**GpU**

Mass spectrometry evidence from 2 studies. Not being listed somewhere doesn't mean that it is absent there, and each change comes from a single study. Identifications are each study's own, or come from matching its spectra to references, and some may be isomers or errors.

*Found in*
- colon contents (Mus musculus) [1 study]
- cecal contents (Mus musculus) [1 study]
- colon mucosa (Mus musculus) [1 study]